## Zea mays LOC100281806 Heat shock cognate 70 kDa protein 2

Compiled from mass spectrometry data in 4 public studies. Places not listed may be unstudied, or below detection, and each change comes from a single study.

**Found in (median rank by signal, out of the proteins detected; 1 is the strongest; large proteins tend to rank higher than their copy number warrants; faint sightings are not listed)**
- embryo	rank 74 of 1700 (1 study)
- callus	rank 160 of 1400 (1 study)
- leaf	rank 410 of 1400 (2 studies, 230 to 580)
- root	rank 480 of 1000 (2 studies)

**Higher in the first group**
- PEG osmotic stress vs control in sensitive line — leaves of popcorn maize seedlings of the osmotic-sensitive inbred line 1877-3 — 1.7-fold (n=3)

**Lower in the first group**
- callus induced from mature embryo (one month) vs mature embryo — callus induced in culture from mature zygotic embryos of maize Tuxpeño VS-535 vs mature zygotic embryos of maize Tuxpeño VS-535 — 1.5-fold (n=3)
- live vs autoclaved Andropogon inoculum, both under ambient moisture — roots of greenhouse-grown maize plants inoculated with Andropogon virginicus soil rhizobiota — quantified only in ambient, sterilized (n=3)